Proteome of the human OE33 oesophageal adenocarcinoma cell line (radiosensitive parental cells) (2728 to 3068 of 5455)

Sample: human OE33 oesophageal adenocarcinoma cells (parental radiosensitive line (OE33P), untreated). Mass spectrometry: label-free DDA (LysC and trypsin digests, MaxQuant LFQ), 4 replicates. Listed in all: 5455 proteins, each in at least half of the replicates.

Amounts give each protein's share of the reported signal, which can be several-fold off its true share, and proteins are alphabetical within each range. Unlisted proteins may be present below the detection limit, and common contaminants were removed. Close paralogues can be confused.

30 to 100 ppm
AACS
AGTRAP
AHNAK2
AKAP8L
ANTXR2
AP3S1
ARHGEF18
ARHGEF2
ARL8B
ARMT1
ATP6V0D1
ATP6V1E1
BAZ2A
BRD2
BTAF1
C11orf54
C8orf33
CASP6
CCNB1
CETN2
CHD1
CLASP1
CTPS2
CWC15
DCTN4
DDX43
DDX51
DECR2
DHFR
DNPH1
EPS8L1
ERCC2
EXOSC8
EXOSC9
FAH
FAM234A
FANCD2
FASTKD5
FBXO3
FNDC3B
FOCAD
FRYL
GINS1
GNL2
GTF2B
H7C417 (CRAL-TRIO domain-containing protein)
HEXIM1
HMBS
HMG20A
INTS13
KDELR1
KRAS
MCU
MED23
MFF
MMP7
MPHOSPH10
MPHOSPH6
MRPL49
NAA20
NDUFA5
NDUFS5
NECTIN2
NME6
NMRAL1
NRBP1
NUBP2
NUDT4
NUDT9
PAK1IP1
PARVB
PCDH1
PDCL3
PFDN4
PICK1
PIGK
PIGO
POLE3
POLR1F
POLR2C
POLR3C
POM121C
PPM1F
PPP1R14B
PPP2R5C
PRPSAP1
PSME3IP1
PTDSS1
PTPN23
PUS1
QTRT1
RAB1A
RABL6
RACGAP1
RETREG3
RHEB
RPA3
SAP18
SCO2
SCYL2
SEPTIN8
SFXN4
SLC35F6
SLC5A6
SMARCE1
SNX12
TERF2
TIMM9
TMED1
TMED4
TMEM41A
TMEM41B
TMTC3
TSEN34
TTF2
UBA5
VAV2
VPS25
VPS33A
YTHDC2
ZC3H11A
ZNF830
ZPR1

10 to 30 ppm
ABHD10
ABLIM1
ABRACL
ACTR10
ADGRF1
ADGRG1
ADISSP
ALDH3A1
ALG2
ALG5
AMBRA1
ANKZF1
ANXA9
APOBEC3C
ARF5
ARFGAP2
ARFGEF1
ARGLU1
ARHGAP29
ARID2
ARL2
ARMCX3
ATG7
ATP5F1D
BIRC6
BRCC3
C1GALT1
CBLL1
CCDC22
CCNK
CCZ1/CCZ1B
CDC20
CDC27
CDC42EP1
CDC45
CHEK1
CMIP
COIL
CYB5R1
DDX28
DDX31
DHRS1
DHRS7B
DHX37
DIS3
DLGAP5
DNAJB12
DNAJC19
DPY30
DST
ECE1
ELP1
EML2
ENSA
EP400
ERAL1
ESRP2
EXOC3
FAF1
FAHD1
FAM91A1
FKBP15
FRRS1
FTO
FXN
GAN
GBE1
GCA
GGCX
GID8
GIT1
GLYR1
GMFB
GNA13
GNL3L
GOSR2
GPATCH4
GRK2/GRK3
GTF2F2
HAX1
HDGFL2
HSD17B8
HSDL2
HSPA4L
HSPE1-MOB4
HTT
HYPK
IFRD1
IKBKG
INCENP
KATNA1
LARP4
LARP7
LDAH
LIMS1
LMTK2
LRRC40
MAB21L4
MAK16
MAPK3
MGST2
MLH1
MOCS3
MPRIP
MRPL10
MRPL2
MRPL24
MRPL9
MRPS31
MRPS35
MTA3
MTX2
NBEAL2
NCAPG2
NCBP2AS2
NCDN
NDUFA11
NDUFB1
NDUFB3
NDUFB5
NDUFS4
NDUFS6
NELFA
NFKB1
NHSL3
NIPBL
NOA1
NOL9
NOP9
NR2C2AP
NRM
NT5C
NUP58
NUSAP1
NVL
ORC1
OSGEP
PALLD
PALS2
PARP14
PATL1
PDCD2L
PEX16
PFDN1
PHAX
PIK3R4
PLAAT3
PLEK2
PLXNA1
POFUT1
PPFIBP1
PPIL2
PRKAG1
PRP4K
PRUNE1
PTPA
RAB11FIP5
RAB3GAP1
RABAC1
RAI14
RALA
RCL1
RCOR1
RP2
RPAP3
RREB1
RTCA
RTF1
SAP30BP
SEC24D
SFSWAP
SH2D4A
SIPA1
SKIC3
SLC25A4
SLFN5
SMARCAD1
SMNDC1
SNX17
SNX9
SP1
SRP19
STK10
STK11IP
STRN
STRN3
TAB1
TAF5
TGOLN2
TMA16
TMEM205
TNPO2
TP53RK
TPM1
TRIM33
TRIR
TRMT2A
TRPM4
TSR3
TTC1
TTC4
TTI2
TUT1
TXLNG
UBASH3B
UBLCP1
UCHL3
UFSP2
UTP25
UXS1
VPS13C
VPS18
WASH3P/WASH2P/WASHC1/…
WDR45B
XRCC1
YIPF3
YTHDF1
ZDHHC13